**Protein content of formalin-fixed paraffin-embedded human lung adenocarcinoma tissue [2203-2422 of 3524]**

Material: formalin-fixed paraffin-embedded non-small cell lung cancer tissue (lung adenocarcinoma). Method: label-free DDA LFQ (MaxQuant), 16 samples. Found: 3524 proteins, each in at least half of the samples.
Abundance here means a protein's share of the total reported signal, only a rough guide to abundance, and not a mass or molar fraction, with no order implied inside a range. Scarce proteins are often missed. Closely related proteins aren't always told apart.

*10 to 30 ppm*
gene	protein_id	protein
ACAD8	Q9UKU7	Isobutyryl-CoA dehydrogenase, mitochondrial
ACOT7	O00154	Cytosolic acyl coenzyme A thioester hydrolase
ACP5	P13686	Tartrate-resistant acid phosphatase type 5
ACSL4	O60488	Long-chain-fatty-acid--CoA ligase 4
ADI1	Q9BV57	Acireductone dioxygenase
ADIRF	Q15847	Adipogenesis regulatory factor
ADRM1	Q16186	Proteasomal ubiquitin receptor ADRM1
AGK	Q53H12	Acylglycerol kinase, mitochondrial
AGO2	Q9UKV8	Protein argonaute-2
ALDH5A1	P51649	Succinate-semialdehyde dehydrogenase, mitochondrial
ARHGAP17	Q68EM7	Rho GTPase-activating protein 17
ARHGAP45	Q92619	Rho GTPase-activating protein 45
ARHGEF7	Q14155	Rho guanine nucleotide exchange factor 7
ARL1	P40616	ADP-ribosylation factor-like protein 1
ATG3	Q9NT62	Ubiquitin-like-conjugating enzyme ATG3
ATG7	O95352	Ubiquitin-like modifier-activating enzyme ATG7
ATOX1	O00244	Copper transport protein ATOX1
ATP6V1F	Q16864	V-type proton ATPase subunit F
ATXN2L	Q8WWM7	Ataxin-2-like protein
BACC1	Q8IXM2	BPTF-associated chromatin complex component 1
BCAS2	O75934	Pre-mRNA-splicing factor SPF27
BPIFA1	Q9NP55	BPI fold-containing family A member 1
BRIX1	Q8TDN6	Ribosome biogenesis protein BRX1 homolog
BROX	Q5VW32	BRO1 domain-containing protein BROX
BST1	Q10588	ADP-ribosyl cyclase/cyclic ADP-ribose hydrolase 2
BTK	Q06187	Tyrosine-protein kinase BTK
CAV2	P51636	Caveolin-2
CD55	P08174	Complement decay-accelerating factor
CDS2	O95674	Phosphatidate cytidylyltransferase 2
CFI	P05156	Complement factor I
CFL2	Q9Y281	Cofilin-2
CHCHD2/CHCHD2P9	Q9Y6H1	Coiled-coil-helix-coiled-coil-helix domain-containing protein 2
CHMP1A	Q9HD42	Charged multivesicular body protein 1a
CHMP1B	Q7LBR1	Charged multivesicular body protein 1b
CHMP3	Q9Y3E7	Charged multivesicular body protein 3
CHP1	Q99653	Calcineurin B homologous protein 1
CMA1	P23946	Chymase
CMAS	Q8NFW8	N-acylneuraminate cytidylyltransferase
COMMD2	Q86X83	COMM domain-containing protein 2
CSNK1A1/CSNK1A1L	P48729	Casein kinase I isoform alpha
CTNNA2	P26232	Catenin alpha-2
CTPS1	P17812	CTP synthase 1
CUL1	Q13616	Cullin-1
DBT	P11182	Lipoamide acyltransferase component of branched-chain alpha-keto acid dehydrogenase complex, mitochondrial
DHRS4	Q9BTZ2	Dehydrogenase/reductase SDR family member 4
DOCK2	Q92608	Dedicator of cytokinesis protein 2
DUSP23	Q9BVJ7	Dual specificity protein phosphatase 23
DUT	P33316	Deoxyuridine 5'-triphosphate nucleotidohydrolase, mitochondrial
DYNLT1	P63172	Dynein light chain Tctex-type 1
EEF1E1	O43324	Eukaryotic translation elongation factor 1 epsilon-1
EIF2B1	Q14232	Translation initiation factor eIF2B subunit alpha
EIF2B2	P49770	Translation initiation factor eIF2B subunit beta
EIF2B4	Q9UI10	Translation initiation factor eIF2B subunit delta
ELMO1	Q92556	Engulfment and cell motility protein 1
ENDOD1	O94919	Endonuclease domain-containing 1 protein
ENOPH1	Q9UHY7	Enolase-phosphatase E1
EPS15L1	Q9UBC2	Epidermal growth factor receptor substrate 15-like 1
EXOC8	Q8IYI6	Exocyst complex component 8
FAM107B	Q9H098	Protein FAM107B
FAM162A	Q96A26	Protein FAM162A
FARP1	Q9Y4F1	FERM, ARHGEF and pleckstrin domain-containing protein 1
FECH	P22830	Ferrochelatase, mitochondrial
GAK	O14976	Cyclin-G-associated kinase
GCDH	Q92947	Glutaryl-CoA dehydrogenase, mitochondrial
GIMAP1	Q8WWP7	GTPase IMAP family member 1
GLYR1	Q49A26	Cytokine-like nuclear factor N-PAC
GPD1	P21695	Glycerol-3-phosphate dehydrogenase [NAD(+)], cytoplasmic
GRPEL1	Q9HAV7	GrpE protein homolog 1, mitochondrial
HDGFL2	Q7Z4V5	Hepatoma-derived growth factor-related protein 2
HLA-DMB	P28068	HLA class II histocompatibility antigen, DM beta chain
HPR	P00739	Haptoglobin-related protein
HSP90AB4P	Q58FF6	Putative heat shock protein HSP 90-beta 4
IAH1	Q2TAA2	Isoamyl acetate-hydrolyzing esterase 1 homolog
IDH3G	P51553	Isocitrate dehydrogenase [NAD] subunit gamma, mitochondrial
IGFALS	P35858	Insulin-like growth factor-binding protein complex acid labile subunit
IGHV3-49	A0A0A0MS15	Immunoglobulin heavy variable 3-49
IGLV7-46/IGLV7-43	A0A075B6I9	Immunoglobulin lambda variable 7-46
ILVBL	A1L0T0	2-hydroxyacyl-CoA lyase 2
IPO4	Q8TEX9	Importin-4
IRF2BP2	Q7Z5L9	Interferon regulatory factor 2-binding protein 2
ITGB4	P16144	Integrin beta-4
ITGB5	P18084	Integrin beta-5
JPT2	Q9H910	Jupiter microtubule associated homolog 2
KCNAB2	Q13303	Voltage-gated potassium channel subunit beta-2
KRAS	P01116	GTPase KRas
KYNU	Q16719	Kynureninase
L1RE1	Q9UN81	LINE-1 retrotransposable element ORF1 protein
LACTB2	Q53H82	Endoribonuclease LACTB2
LARP1	Q6PKG0	La-related protein 1
LPCAT2	Q7L5N7	Lysophosphatidylcholine acyltransferase 2
LSM14A	Q8ND56	Protein LSM14 homolog A
LSM8	O95777	U6 snRNA-associated Sm-like protein LSm8
M6PR	P20645	Cation-dependent mannose-6-phosphate receptor
MAP2K2	P36507	Dual specificity mitogen-activated protein kinase kinase 2
MAVS	Q7Z434	Mitochondrial antiviral-signaling protein
MCFD2	Q8NI22	Multiple coagulation factor deficiency protein 2
MCM2	P49736	DNA replication licensing factor MCM2
MCM4	P33991	DNA replication licensing factor MCM4
MCM5	P33992	DNA replication licensing factor MCM5
MCTS1/MCTS2	Q9ULC4	Malignant T-cell-amplified sequence 1
METAP1	P53582	Methionine aminopeptidase 1
METAP2	P50579	Methionine aminopeptidase 2
MIA3	Q5JRA6	Transport and Golgi organization protein 1 homolog
MLYCD	O95822	Malonyl-CoA decarboxylase, mitochondrial
MOB1A/MOB1B	Q9H8S9	MOB kinase activator 1A
MPI	P34949	Mannose-6-phosphate isomerase
MSLN	Q13421	Mesothelin
MTREX	P42285	Exosome RNA helicase MTR4
MTX1	Q13505	Metaxin-1
MXRA7	P84157	Matrix-remodeling-associated protein 7
MYG1	Q9HB07	MYG1 exonuclease
MYO18A	Q92614	Unconventional myosin-XVIIIa
NAXD	Q8IW45	ATP-dependent (S)-NAD(P)H-hydrate dehydratase
NCF4	Q15080	Neutrophil cytosol factor 4
NCSTN	Q92542	Nicastrin
NDUFA12	Q9UI09	NADH dehydrogenase [ubiquinone] 1 alpha subcomplex subunit 12
NDUFA6	P56556	NADH dehydrogenase [ubiquinone] 1 alpha subcomplex subunit 6
NDUFB4	O95168	NADH dehydrogenase [ubiquinone] 1 beta subcomplex subunit 4
NDUFS8	O00217	NADH dehydrogenase [ubiquinone] iron-sulfur protein 8, mitochondrial
NEXN	Q0ZGT2	Nexilin
NFKB1	P19838	Nuclear factor NF-kappa-B p105 subunit
NKX2-1/NKX2-4	P43699	Homeobox protein Nkx-2.1
NPTN	Q9Y639	Neuroplastin
NQO2	P16083	Ribosyldihydronicotinamide dehydrogenase [quinone]
NUP133	Q8WUM0	Nuclear pore complex protein Nup133
NUP160	Q12769	Nuclear pore complex protein Nup160
NUP54	Q7Z3B4	Nucleoporin p54
OAS2	P29728	2'-5'-oligoadenylate synthase 2
P3H1	Q32P28	Prolyl 3-hydroxylase 1
PAIP1	Q9H074	Polyadenylate-binding protein-interacting protein 1
PCNP	Q8WW12	PEST proteolytic signal-containing nuclear protein
PCYT1A	P49585	Choline-phosphate cytidylyltransferase A
PDP1	Q9P0J1	[Pyruvate dehydrogenase [acetyl-transferring]]-phosphatase 1, mitochondrial
PDS5A	Q29RF7	Sister chromatid cohesion protein PDS5 homolog A
PFDN1	O60925	Prefoldin subunit 1
PITHD1	Q9GZP4	PITH domain-containing protein 1
PLAA	Q9Y263	Phospholipase A-2-activating protein
PLBD1	Q6P4A8	Phospholipase B-like 1
PLTP	P55058	Phospholipid transfer protein
PLXNB2	O15031	Plexin-B2
PPME1	Q9Y570	Protein phosphatase methylesterase 1
PRCP	P42785	Lysosomal Pro-X carboxypeptidase
PREB	Q9HCU5	Guanine nucleotide-exchange factor SEC12
PRKCD	Q05655	Protein kinase C delta type
PTBP3	O95758	Polypyrimidine tract-binding protein 3
PTGFRN	Q9P2B2	Prostaglandin F2 receptor negative regulator
PTGS1	P23219	Prostaglandin G/H synthase 1
PXN	P49023	Paxillin
RAB5A	P20339	Ras-related protein Rab-5A
RAE1	P78406	mRNA export factor RAE1
RBM47	A0AV96	RNA-binding protein 47
RBP1	P09455	Retinol-binding protein 1
RHEB	Q15382	GTP-binding protein Rheb
RIC8A	Q9NPQ8	Chaperone Ric-8A
RNASET2	O00584	Ribonuclease T2
RPIA	P49247	Ribose-5-phosphate isomerase
RPS6KA1	Q15418	Ribosomal protein S6 kinase alpha-1
RUFY1	Q96T51	RUN and FYVE domain-containing protein 1
S100A14	Q9HCY8	Protein S100-A14
SARS2	Q9NP81	Serine--tRNA ligase, mitochondrial
SART1	O43290	U4/U6.U5 tri-snRNP-associated protein 1
SCO1	O75880	Protein SCO1 homolog, mitochondrial
SEC61B	P60468	Protein transport protein Sec61 subunit beta
SEL1L	Q9UBV2	Protein sel-1 homolog 1
SEPTIN10	Q9P0V9	Septin-10
SERPINB5	P36952	Serpin B5
SF3B5	Q9BWJ5	Splicing factor 3B subunit 5
SGTA	O43765	Small glutamine-rich tetratricopeptide repeat-containing protein alpha
SH3GLB2	Q9NR46	Endophilin-B2
SH3KBP1	Q96B97	SH3 domain-containing kinase-binding protein 1
SHMT1	P34896	Serine hydroxymethyltransferase, cytosolic
SLC16A3	O15427	Monocarboxylate transporter 4
SLK	Q9H2G2	STE20-like serine/threonine-protein kinase
SMARCE1	Q969G3	SWI/SNF-related matrix-associated actin-dependent regulator of chromatin subfamily E member 1
SMPDL3B	Q92485	Acid sphingomyelinase-like phosphodiesterase 3b
SMS	P52788	Spermine synthase
SMU1	Q2TAY7	WD40 repeat-containing protein SMU1
SNCA	P37840	Alpha-synuclein
SNTB2	Q13425	Beta-2-syntrophin
SNW1	Q13573	SNW domain-containing protein 1
SPTLC1	O15269	Serine palmitoyltransferase 1
SRSF11	Q05519	Serine/arginine-rich splicing factor 11
SRSF5	Q13243	Serine/arginine-rich splicing factor 5
STARD10	Q9Y365	START domain-containing protein 10
STAT2	P52630	Signal transducer and activator of transcription 2
STAT6	P42226	Signal transducer and activator of transcription 6
STRN	O43815	Striatin
SULT1A1/SULT1A2	P50225	Sulfotransferase 1A1
SUN1	O94901	SUN domain-containing protein 1
SUPT5H	O00267	Transcription elongation factor SPT5
SVIL	O95425	Supervillin
SYNJ2BP	P57105	Synaptojanin-2-binding protein
TBL1XR1	Q9BZK7	F-box-like/WD repeat-containing protein TBL1XR1
TCERG1	O14776	Transcription elongation regulator 1
THBS2	P35442	Thrombospondin-2
THYN1	Q9P016	Thymocyte nuclear protein 1
TIMM44	O43615	Mitochondrial import inner membrane translocase subunit TIM44
TIMM50	Q3ZCQ8	Mitochondrial import inner membrane translocase subunit TIM50
TMCO1	Q9UM00	Calcium load-activated calcium channel
TMED5	Q9Y3A6	Transmembrane emp24 domain-containing protein 5
TMEM165	Q9HC07	Putative divalent cation/proton antiporter TMEM165
TMX3	Q96JJ7	Protein disulfide-isomerase TMX3
TMX4	Q9H1E5	Thioredoxin-related transmembrane protein 4
TOLLIP	Q9H0E2	Toll-interacting protein
TPMT	P51580	Thiopurine S-methyltransferase
TRADD	Q15628	Tumor necrosis factor receptor type 1-associated DEATH domain protein
TRMT112	Q9UI30	Multifunctional methyltransferase subunit TRM112-like protein
TUBG1/TUBG2	P23258	Tubulin gamma-1 chain
TXLNA	P40222	Alpha-taxilin
TXNRD2	Q9NNW7	Thioredoxin reductase 2, mitochondrial
U2SURP	O15042	U2 snRNP-associated SURP motif-containing protein
UBA5	Q9GZZ9	Ubiquitin-like modifier-activating enzyme 5
UBE2L6	O14933	Ubiquitin/ISG15-conjugating enzyme E2 L6
UBE2Z	Q9H832	Ubiquitin-conjugating enzyme E2 Z
UBLCP1	Q8WVY7	Ubiquitin-like domain-containing CTD phosphatase 1
UFSP2	Q9NUQ7	Ufm1-specific protease 2
UPP1	Q16831	Uridine phosphorylase 1
VPS28	Q9UK41	Vacuolar protein sorting-associated protein 28 homolog
VTA1	Q9NP79	Vacuolar protein sorting-associated protein VTA1 homolog
YAP1	P46937	Transcriptional coactivator YAP1